# Digitonin-extracted cytosolic fraction of mouse Ba/F3 cells expressing FLT3-ITD in the juxtamembrane domain, untreated [1-325 of 5540]

Ba/F3 is a mouse pro-B cell line that normally needs interleukin-3 to grow. Once it carries an activated FLT3 receptor, such as one with an internal tandem duplication (ITD), it grows without the cytokine. These cells carry an ITD in the juxtamembrane domain, the form that responds to FLT3 inhibitors such as midostaurin. Untreated cells were taken through a six-step sequential extraction, and this first fraction was released by mild digitonin permeabilization, which frees mainly cytosolic contents.

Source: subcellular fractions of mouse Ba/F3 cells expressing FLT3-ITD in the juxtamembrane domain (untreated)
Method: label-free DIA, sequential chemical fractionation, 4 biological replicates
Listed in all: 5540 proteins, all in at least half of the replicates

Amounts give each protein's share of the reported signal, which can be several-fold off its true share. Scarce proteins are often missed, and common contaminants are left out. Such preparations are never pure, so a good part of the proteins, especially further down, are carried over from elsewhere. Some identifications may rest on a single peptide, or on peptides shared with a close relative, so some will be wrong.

Mif Macrophage migration inhibitory factor [P34884]; 4.9%
Aldoa Fructose-bisphosphate aldolase A [P05064]; 1.7%
Pfn1 Profilin-1 [P62962]; 1.5%
Hsp90ab1 Heat shock protein HSP 90-beta [P11499]; 1.3%
Hsp90aa1 Heat shock protein HSP 90-alpha [P07901]; 1%
Pkm Pyruvate kinase PKM [P52480]; 1%
Tagln2 Transgelin-2 [Q9WVA4]; 0.98%
Rps26 Small ribosomal subunit protein eS26 [P62855]; 0.88%
Pgk1 Phosphoglycerate kinase 1 [P09411]; 0.81%
Rpl27a Large ribosomal subunit protein uL15 [P14115]; 0.77%
Hspa8 Heat shock cognate 71 kDa protein [P63017]; 0.76%
Txn Thioredoxin [P10639]; 0.74%
Tpi1 Triosephosphate isomerase [P17751]; 0.74%
Pgam1 Phosphoglycerate mutase 1 [Q9DBJ1]; 0.73%
Eef1a1 Elongation factor 1-alpha 1 [P10126]; 0.68%
Rpl14 Large ribosomal subunit protein eL14 [Q9CR57]; 0.65%
Lgals1 Galectin-1 [P16045]; 0.64%
Rpl4 Large ribosomal subunit protein uL4 [Q9D8E6]; 0.59%
Ldha L-lactate dehydrogenase A chain [P06151]; 0.53%
Rpsa Small ribosomal subunit protein uS2 [P14206]; 0.53%
Rps23 Small ribosomal subunit protein uS12 [P62267]; 0.52%
Eno1 Alpha-enolase [P17182]; 0.51%
Rpl15 Large ribosomal subunit protein eL15 [Q9CZM2]; 0.51%
Anp32b Acidic leucine-rich nuclear phosphoprotein 32 family member B [Q9EST5]; 0.45%
Ppia Peptidyl-prolyl cis-trans isomerase A [P17742]; 0.45%
Rpl18a Large ribosomal subunit protein eL20 [P62717]; 0.44%
Rps29 Small ribosomal subunit protein uS14 [P62274]; 0.44%
Fau Ubiquitin-like FUBI-ribosomal protein eS30 fusion protein [P62862]; 0.43%
Rpl21 Large ribosomal subunit protein eL21 [O09167]; 0.41%
Rps17 Small ribosomal subunit protein eS17 [P63276]; 0.38%
Cbwd1; 0.37%
Rps15a Small ribosomal subunit protein uS8 [P62245]; 0.37%
Ran GTP-binding nuclear protein Ran [P62827]; 0.36%
Ptges3 Prostaglandin E synthase 3 [Q9R0Q7]; 0.35%
Eef1g Elongation factor 1-gamma [Q9D8N0]; 0.33%
Rpl7a Large ribosomal subunit protein eL8 [P12970]; 0.33%
Rac1 Ras-related C3 botulinum toxin substrate 1 [P63001]; 0.33%
Rpl8 Large ribosomal subunit protein uL2 [P62918]; 0.31%
Hnrnpab Heterogeneous nuclear ribonucleoprotein A/B [Q99020]; 0.31%
Rpl27 Large ribosomal subunit protein eL27 [P61358]; 0.31%
Rpl26 Large ribosomal subunit protein uL24 [P61255]; 0.3%
Rpl19 Large ribosomal subunit protein eL19 [P84099]; 0.29%
Tubb5 Tubulin beta-5 chain [P99024]; 0.29%
Anp32a Acidic leucine-rich nuclear phosphoprotein 32 family member A [O35381]; 0.28%
Rps13 Small ribosomal subunit protein uS15 [P62301]; 0.28%
Cfl1 Cofilin-1 [P18760]; 0.27%
Rps9 Small ribosomal subunit protein uS4 [Q6ZWN5]; 0.27%
Rps6 Small ribosomal subunit protein eS6 [P62754]; 0.27%
Lcp1 Plastin-2 [Q61233]; 0.26%
Hnrnpd Heterogeneous nuclear ribonucleoprotein D0 [Q60668]; 0.26%
Eno2 Gamma-enolase [P17183]; 0.26%, found in 3 of 4
Rack1 Small ribosomal subunit protein RACK1 [P68040]; 0.25%
Rps4x Small ribosomal subunit protein eS4 [P62702]; 0.24%
Gsto1 Glutathione S-transferase omega-1 [O09131]; 0.24%
Fkbp1a Peptidyl-prolyl cis-trans isomerase FKBP1A [P26883]; 0.24%
Hmgb1 High mobility group protein B1 [P63158]; 0.24%
Rpl32 Large ribosomal subunit protein eL32 [P62911]; 0.24%
Pcbp1 Poly(rC)-binding protein 1 [P60335]; 0.23%
Prdx6 Peroxiredoxin-6 [O08709]; 0.23%
Rpl31 Large ribosomal subunit protein eL31 [P62900]; 0.23%
Hmgb2 High mobility group protein B2 [P30681]; 0.22%
Pebp1 Phosphatidylethanolamine-binding protein 1 [P70296]; 0.22%
Gpi Glucose-6-phosphate isomerase [P06745]; 0.22%
Rpl10 Large ribosomal subunit protein uL16 [Q6ZWV3]; 0.21%
Rps11 Small ribosomal subunit protein uS17 [P62281]; 0.21%
Rps3 Small ribosomal subunit protein uS3 [P62908]; 0.21%
Rps14 Small ribosomal subunit protein uS11 [P62264]; 0.21%
Rpl9 Large ribosomal subunit protein uL6 [P51410]; 0.2%
Psat1 Phosphoserine aminotransferase [Q99K85]; 0.2%
Rpl36 Large ribosomal subunit protein eL36 [P47964]; 0.2%
Rps3a Small ribosomal subunit protein eS1 [P97351]; 0.2%
Rpl5 Large ribosomal subunit protein uL18 [P47962]; 0.19%
Rps16 Small ribosomal subunit protein uS9 [P14131]; 0.19%
Rbm3 RNA-binding protein 3 [O89086]; 0.19%
Rpl7 Large ribosomal subunit protein uL30 [P14148]; 0.19%
Gapdh Glyceraldehyde-3-phosphate dehydrogenase [P16858]; 0.19%
Prdx5 Peroxiredoxin-5, mitochondrial [P99029]; 0.19%
Rps5 Small ribosomal subunit protein uS7 [P97461]; 0.18%
Rpl3 Large ribosomal subunit protein uL3 [P27659]; 0.18%
Pcna Proliferating cell nuclear antigen [P17918]; 0.18%
Eef2 Elongation factor 2 [P58252]; 0.18%
Rttn Rotatin [Q8R4Y8]; 0.18%
Npm1 Nucleophosmin [Q61937]; 0.18%
Rpl23 Large ribosomal subunit protein uL14 [P62830]; 0.18%
Pgd 6-phosphogluconate dehydrogenase, decarboxylating [Q9DCD0]; 0.18%
Stmn1 Stathmin [P54227]; 0.17%
Rpl10a Large ribosomal subunit protein uL1 [P53026]; 0.17%
Rac2 Ras-related C3 botulinum toxin substrate 2 [Q05144]; 0.17%
P4hb Protein disulfide-isomerase [P09103]; 0.17%
Nap1l1 Nucleosome assembly protein 1-like 1 [P28656]; 0.17%
S100a9 Protein S100-A9 [P31725]; 0.16%
Clic1 Chloride intracellular channel protein 1 [Q9Z1Q5]; 0.16%
Rpl17 Large ribosomal subunit protein uL22 [Q9CPR4]; 0.16%
Hnrnpu Heterogeneous nuclear ribonucleoprotein U [Q8VEK3]; 0.16%
Eef1d Elongation factor 1-delta [P57776]; 0.16%
Ostf1 Osteoclast-stimulating factor 1 [Q62422]; 0.16%
Pdia3 Protein disulfide-isomerase A3 [P27773]; 0.16%
Srm Spermidine synthase [Q64674]; 0.16%
Cltc Clathrin heavy chain 1 [Q68FD5]; 0.15%
Rpl28 Large ribosomal subunit protein eL28 [P41105]; 0.15%
Rps8 Small ribosomal subunit protein eS8 [P62242]; 0.15%
Hnrnpa2b1 Heterogeneous nuclear ribonucleoproteins A2/B1 [O88569]; 0.15%
Hint1 Adenosine 5'-monophosphoramidase HINT1 [P70349]; 0.15%
Actr2 Actin-related protein 2 [P61161]; 0.15%
Psmd7 26S proteasome non-ATPase regulatory subunit 7 [P26516]; 0.14%
Hnrnpa1 Heterogeneous nuclear ribonucleoprotein A1 [P49312]; 0.14%
Cct5 T-complex protein 1 subunit epsilon [P80316]; 0.14%
Nedd8 Ubiquitin-like protein NEDD8 [P29595]; 0.14%
Glo1 Lactoylglutathione lyase [Q9CPU0]; 0.14%
Cct4 T-complex protein 1 subunit delta [P80315]; 0.14%
Ncl Nucleolin [P09405]; 0.14%
Btf3 Transcription factor BTF3 [Q64152]; 0.14%
Abracl Costars family protein ABRACL [Q4KML4]; 0.14%
Eif5a Eukaryotic translation initiation factor 5A-1 [P63242]; 0.13%
Ube2i SUMO-conjugating enzyme UBC9 [P63280]; 0.13%
Rps25 Small ribosomal subunit protein eS25 [P62852]; 0.13%
Phgdh D-3-phosphoglycerate dehydrogenase [Q61753]; 0.13%
Myl6 Myosin light polypeptide 6 [Q60605]; 0.13%
Rpl6 Large ribosomal subunit protein eL6 [P47911]; 0.13%
Capg Macrophage-capping protein [P24452]; 0.13%
Arhgdib Rho GDP-dissociation inhibitor 2 [Q61599]; 0.13%
Wars; 0.13%
Pfkp ATP-dependent 6-phosphofructokinase, platelet type [Q9WUA3]; 0.13%
Prdx1 Peroxiredoxin-1 [P35700]; 0.13%
Park7 Parkinson disease protein 7 homolog [Q99LX0]; 0.13%
4931406P16Rik; 0.12%, found in 3 of 4
Impdh2 Inosine-5'-monophosphate dehydrogenase 2 [P24547]; 0.12%
Tln1 Talin-1 [P26039]; 0.12%
Eif4a1 Eukaryotic initiation factor 4A-I [P60843]; 0.12%
Eef1b Elongation factor 1-beta [O70251]; 0.12%
Cct2 T-complex protein 1 subunit beta [P80314]; 0.12%
Ptbp1 Polypyrimidine tract-binding protein 1 [P17225]; 0.12%
Myh9 Myosin-9 [Q8VDD5]; 0.12%
Cct8 T-complex protein 1 subunit theta [P42932]; 0.12%
Capza1 F-actin-capping protein subunit alpha-1 [P47753]; 0.12%
Rps20 Small ribosomal subunit protein uS10 [P60867]; 0.12%
Casp6 Caspase-6 [O08738]; 0.12%
Pa2g4 Proliferation-associated protein 2G4 [P50580]; 0.12%
Rps19 Small ribosomal subunit protein eS19 [Q9CZX8]; 0.12%
Vcp Transitional endoplasmic reticulum ATPase [Q01853]; 0.12%
Hsp90b1 Endoplasmin [P08113]; 0.12%
Rplp2 Large ribosomal subunit protein P2 [P99027]; 0.11%
Nutf2 Nuclear transport factor 2 [P61971]; 0.11%
Psmb1 Proteasome subunit beta type-1 [O09061]; 0.11%
Rpl35a Large ribosomal subunit protein eL33 [O55142]; 0.11%
Ahcy Adenosylhomocysteinase [P50247]; 0.11%
Rpl24 Large ribosomal subunit protein eL24 [Q8BP67]; 0.11%
Rpl37a Large ribosomal subunit protein eL43 [P61514]; 0.11%
Gcn1 Stalled ribosome sensor GCN1 [E9PVA8]; 0.11%
G3bp1 Ras GTPase-activating protein-binding protein 1 [P97855]; 0.11%
Hk3 Hexokinase-3 [Q3TRM8]; 0.11%
Syncrip Heterogeneous nuclear ribonucleoprotein Q [Q7TMK9]; 0.11%
Banf1 Barrier-to-autointegration factor [O54962]; 0.11%
Eif3m Eukaryotic translation initiation factor 3 subunit M [Q99JX4]; 0.11%
Rps10 Small ribosomal subunit protein eS10 [P63325]; 0.1%
Rpl18 Large ribosomal subunit protein eL18 [P35980]; 0.1%
Cnbp CCHC-type zinc finger nucleic acid binding protein [P53996]; 0.1%
Psme1 Proteasome activator complex subunit 1 [P97371]; 0.1%
Rps24 Small ribosomal subunit protein eS24 [P62849]; 0.1%
Tkt Transketolase [P40142]; 0.1%
Ide Insulin-degrading enzyme [Q9JHR7]; 0.1%
Rpl22l1 Ribosomal protein eL22-like 1 [Q9D7S7]; 0.098%
Hnrnpk Heterogeneous nuclear ribonucleoprotein K [P61979]; 0.096%
Psma1 Proteasome subunit alpha type-1 [Q9R1P4]; 0.095%
Recql5 ATP-dependent DNA helicase Q5 [Q8VID5]; 0.093%
Hprt1 Hypoxanthine-guanine phosphoribosyltransferase [P00493]; 0.093%
Rpl23a Large ribosomal subunit protein uL23 [P62751]; 0.093%
Mthfd1 C-1-tetrahydrofolate synthase, cytoplasmic [Q922D8]; 0.091%
Stip1 Stress-induced-phosphoprotein 1 [Q60864]; 0.091%
Pik3c2a Phosphatidylinositol 4-phosphate 3-kinase C2 domain-containing subunit alpha [Q61194]; 0.091%
Pfkl ATP-dependent 6-phosphofructokinase, liver type [P12382]; 0.091%
St13 Hsc70-interacting protein [Q99L47]; 0.091%
Tcp1 T-complex protein 1 subunit alpha [P11983]; 0.09%
Ube2l3 Ubiquitin-conjugating enzyme E2 L3 [P68037]; 0.09%
Pgls 6-phosphogluconolactonase [Q9CQ60]; 0.09%
Csnk2a1 Casein kinase II subunit alpha [Q60737]; 0.09%
Sub1 Activated RNA polymerase II transcriptional coactivator p15 [P11031]; 0.09%
Fkbp3 Peptidyl-prolyl cis-trans isomerase FKBP3 [Q62446]; 0.09%
Actr3 Actin-related protein 3 [Q99JY9]; 0.089%
Atox1 Copper transport protein ATOX1 [O08997]; 0.087%
Naca; 0.085%
Gdi2 Rab GDP dissociation inhibitor beta [Q61598]; 0.084%
Coro1a Coronin-1A [O89053]; 0.084%
Otub1 Ubiquitin thioesterase OTUB1 [Q7TQI3]; 0.084%
Ube2n Ubiquitin-conjugating enzyme E2 N [P61089]; 0.083%
Nsun2 RNA cytosine C(5)-methyltransferase NSUN2 [Q1HFZ0]; 0.083%
Cct3 T-complex protein 1 subunit gamma [P80318]; 0.083%
Kpnb1 Importin subunit beta-1 [P70168]; 0.083%
Rpl13 Large ribosomal subunit protein eL13 [P47963]; 0.083%
Ctsd Cathepsin D [P18242]; 0.083%
Rcc2 Protein RCC2 [Q8BK67]; 0.082%
Rps2 Small ribosomal subunit protein uS5 [P25444]; 0.081%
Nt5c 5'(3')-deoxyribonucleotidase, cytosolic type [Q9JM14]; 0.081%
Ganab Neutral alpha-glucosidase AB [Q8BHN3]; 0.08%
Trim28 Transcription intermediary factor 1-beta [Q62318]; 0.08%
Atic Bifunctional purine biosynthesis protein ATIC [Q9CWJ9]; 0.08%
Ipo5 Importin-5 [Q8BKC5]; 0.08%
Eif3a Eukaryotic translation initiation factor 3 subunit A [P23116]; 0.08%
Rplp0 Large ribosomal subunit protein uL10 [P14869]; 0.08%
Dstn Destrin [Q9R0P5]; 0.079%
Hnrnpa0 Heterogeneous nuclear ribonucleoprotein A0 [Q9CX86]; 0.079%
Rbm39 RNA-binding protein 39 [Q8VH51]; 0.079%
Ywhae 14-3-3 protein epsilon [P62259]; 0.078%
Npm3 Nucleoplasmin-3 [Q9CPP0]; 0.078%
Gart Trifunctional purine biosynthetic protein adenosine-3 [Q64737]; 0.078%
Myo1b Unconventional myosin-Ib [P46735]; 0.078%
S100a11 Protein S100-A11 [P50543]; 0.077%
Mcm2 DNA replication licensing factor MCM2 [P97310]; 0.077%
Srsf7 Serine/arginine-rich splicing factor 7 [Q8BL97]; 0.077%
Galk1 Galactokinase [Q9R0N0]; 0.077%
Arpc3 Actin-related protein 2/3 complex subunit 3 [Q9JM76]; 0.077%
Ppa1 Inorganic pyrophosphatase [Q9D819]; 0.076%
Cct7 T-complex protein 1 subunit eta [P80313]; 0.075%
Cap1 Adenylyl cyclase-associated protein 1 [P40124]; 0.075%
Pcbp2 Poly(rC)-binding protein 2 [Q61990]; 0.074%
Rpl34 Large ribosomal subunit protein eL34 [Q9D1R9]; 0.073%
Fkbp4 Peptidyl-prolyl cis-trans isomerase FKBP4 [P30416]; 0.073%
Fasn Fatty acid synthase [P19096]; 0.073%
Ywhaz 14-3-3 protein zeta/delta [P63101]; 0.073%
Rpl12 Large ribosomal subunit protein uL11 [P35979]; 0.073%
Pabpc1 Polyadenylate-binding protein 1 [P29341]; 0.072%
Afg3l1 Mitochondrial inner membrane m-AAA protease component AFG3L1 [Q920A7]; 0.072%, found in 3 of 4
Eif3f Eukaryotic translation initiation factor 3 subunit F [Q9DCH4]; 0.072%
Anp32e Acidic leucine-rich nuclear phosphoprotein 32 family member E [P97822]; 0.072%
Acly ATP-citrate synthase [Q91V92]; 0.072%
Snrpe Small nuclear ribonucleoprotein E [P62305]; 0.071%
Cdc42 Cell division control protein 42 homolog [P60766]; 0.071%
Scin Scinderin [Q60604]; 0.07%
Akr1b1 Aldo-keto reductase family 1 member B1 [P45376]; 0.068%
Cad Multifunctional protein CAD [B2RQC6]; 0.068%
Arhgdia Rho GDP-dissociation inhibitor 1 [Q99PT1]; 0.068%
Taldo1 Transaldolase [Q93092]; 0.067%
Hnrnpm Heterogeneous nuclear ribonucleoprotein M [Q9D0E1]; 0.067%
Pdia6 Protein disulfide-isomerase A6 [Q922R8]; 0.067%
Ewsr1 RNA-binding protein EWS [Q61545]; 0.067%
Set Protein SET [Q9EQU5]; 0.066%
Huwe1 E3 ubiquitin-protein ligase HUWE1 [Q7TMY8]; 0.066%
Rhoa Transforming protein RhoA [Q9QUI0]; 0.066%
Nars; 0.065%
Usp14 Ubiquitin carboxyl-terminal hydrolase 14 [Q9JMA1]; 0.065%
Cand1 Cullin-associated NEDD8-dissociated protein 1 [Q6ZQ38]; 0.065%
Drap1 Dr1-associated corepressor [Q9D6N5]; 0.065%
Asna1; 0.065%
Nme1 Nucleoside diphosphate kinase A [P15532]; 0.065%
Ppp2r1a Serine/threonine-protein phosphatase 2A 65 kDa regulatory subunit A alpha isoform [Q76MZ3]; 0.065%
Pafah1b2 Platelet-activating factor acetylhydrolase IB subunit alpha2 [Q61206]; 0.064%
Paics Bifunctional phosphoribosylaminoimidazole carboxylase/phosphoribosylaminoimidazole succinocarboxamide synthetase [Q9DCL9]; 0.064%
Gstp1 Glutathione S-transferase P 1 [P19157]; 0.064%
Acyp1 Acylphosphatase-1 [P56376]; 0.064%
Cct6a T-complex protein 1 subunit zeta [P80317]; 0.064%
Wdr1 WD repeat-containing protein 1 [O88342]; 0.063%
Actn1 Alpha-actinin-1 [Q7TPR4]; 0.063%
Brms1 Breast cancer metastasis-suppressor 1 homolog [Q99N20]; 0.063%
Fam98a Protein FAM98A [Q3TJZ6]; 0.063%
Acot7 Cytosolic acyl coenzyme A thioester hydrolase [Q91V12]; 0.062%
Psma5 Proteasome subunit alpha type-5 [Q9Z2U1]; 0.062%
Hspa5 Endoplasmic reticulum chaperone BiP [P20029]; 0.062%
Pfas Phosphoribosylformylglycinamidine synthase [Q5SUR0]; 0.062%
Arpc2 Actin-related protein 2/3 complex subunit 2 [Q9CVB6]; 0.061%
Rpl30 Large ribosomal subunit protein eL30 [P62889]; 0.061%
Gclm Glutamate--cysteine ligase regulatory subunit [O09172]; 0.061%
Anxa2 Annexin A2 [P07356]; 0.061%
Vars; 0.06%
Lsm2 U6 snRNA-associated Sm-like protein LSm2 [O35900]; 0.059%
Rps15 Small ribosomal subunit protein uS19 [P62843]; 0.059%
Sf3b3 Splicing factor 3B subunit 3 [Q921M3]; 0.058%
Lap3 Cytosol aminopeptidase [Q9CPY7]; 0.058%
Rps28 Small ribosomal subunit protein eS28 [P62858]; 0.058%
Mdh1 Malate dehydrogenase, cytoplasmic [P14152]; 0.058%
Srsf3 Serine/arginine-rich splicing factor 3 [P84104]; 0.058%
Umps Uridine 5'-monophosphate synthase [P13439]; 0.058%
Prep Prolyl endopeptidase [Q9QUR6]; 0.058%
Sri Sorcin [Q6P069]; 0.058%
Csnk2b Casein kinase II subunit beta [P67871]; 0.058%
Ppid Peptidyl-prolyl cis-trans isomerase D [Q9CR16]; 0.057%
Uba1 Ubiquitin-like modifier-activating enzyme 1 [Q02053]; 0.057%
Luc7l2 Putative RNA-binding protein Luc7-like 2 [Q7TNC4]; 0.057%
Bid BH3-interacting domain death agonist [P70444]; 0.057%
Eif6 Eukaryotic translation initiation factor 6 [O55135]; 0.056%
Gars; 0.056%
Rps21 Small ribosomal subunit protein eS21 [Q9CQR2]; 0.056%
Ipo7 Importin-7 [Q9EPL8]; 0.056%
Mcm7 DNA replication licensing factor MCM7 [Q61881]; 0.056%
Gusb Beta-glucuronidase [P12265]; 0.056%
Psmd5 26S proteasome non-ATPase regulatory subunit 5 [Q8BJY1]; 0.056%
Psmd14 26S proteasome non-ATPase regulatory subunit 14 [O35593]; 0.056%
Aprt Adenine phosphoribosyltransferase [P08030]; 0.055%
Apex1 DNA repair nuclease/redox regulator APEX1 [P28352]; 0.055%
Spr Sepiapterin reductase [Q64105]; 0.055%
Manf Mesencephalic astrocyte-derived neurotrophic factor [Q9CXI5]; 0.055%
Dhx15 ATP-dependent RNA helicase DHX15 [O35286]; 0.055%
Mcm5 DNA replication licensing factor MCM5 [P49718]; 0.054%
Psma3 Proteasome subunit alpha type-3 [O70435]; 0.054%
Arpc5 Actin-related protein 2/3 complex subunit 5 [Q9CPW4]; 0.054%
Rcor1 REST corepressor 1 [Q8CFE3]; 0.054%
Ctsa Lysosomal protective protein [P16675]; 0.054%
Eif3e Eukaryotic translation initiation factor 3 subunit E [P60229]; 0.054%
Blmh Bleomycin hydrolase [Q8R016]; 0.054%
Copa Coatomer subunit alpha [Q8CIE6]; 0.054%
Ola1 Obg-like ATPase 1 [Q9CZ30]; 0.053%
Fkbp2 Peptidyl-prolyl cis-trans isomerase FKBP2 [P45878]; 0.053%
Eif3b Eukaryotic translation initiation factor 3 subunit B [Q8JZQ9]; 0.053%
Adssl1; 0.053%
Ranbp1 Ran-specific GTPase-activating protein [P34022]; 0.053%
Flna Filamin-A [Q8BTM8]; 0.053%
Eif4e Eukaryotic translation initiation factor 4E [P63073]; 0.052%
Dars; 0.052%
Anxa5 Annexin A5 [P48036]; 0.052%
Map3k19 Mitogen-activated protein kinase kinase kinase 19 [E9Q3S4]; 0.052%
Psmc1 26S proteasome regulatory subunit 4 [P62192]; 0.051%
Dut Deoxyuridine 5'-triphosphate nucleotidohydrolase [Q9CQ43]; 0.051%
Eif3d Eukaryotic translation initiation factor 3 subunit D [O70194]; 0.051%
Mcm3 DNA replication licensing factor MCM3 [P25206]; 0.051%
Iars; 0.051%
Diaph1 Protein diaphanous homolog 1 [O08808]; 0.051%
Dync1h1 Cytoplasmic dynein 1 heavy chain 1 [Q9JHU4]; 0.051%
Rnaseh2c Ribonuclease H2 subunit C [Q9CQ18]; 0.05%
Hnrnpf Heterogeneous nuclear ribonucleoprotein F [Q9Z2X1]; 0.05%
Xpo1 Exportin-1 [Q6P5F9]; 0.05%
Ruvbl1 RuvB-like 1 [P60122]; 0.05%
Vps29 Vacuolar protein sorting-associated protein 29 [Q9QZ88]; 0.05%
Psmc4 26S proteasome regulatory subunit 6B [P54775]; 0.05%
Xpnpep1 Xaa-Pro aminopeptidase 1 [Q6P1B1]; 0.05%
Tprkb EKC/KEOPS complex subunit Tprkb [Q8QZZ7]; 0.049%
Akr1a1 Aldo-keto reductase family 1 member A1 [Q9JII6]; 0.049%

Glycolytic enzymes (Aldoa, Pkm, Pgk1, Tpi1, Pgam1, Eno1, Ldha), the HSP90 and HSC70 chaperones and profilin sit near the top, the profile of a soluble cytoplasm. Many ribosomal proteins are also released at this step. Because the fractions come from sequential extraction rather than organelle purification, each one also holds some proteins from other compartments.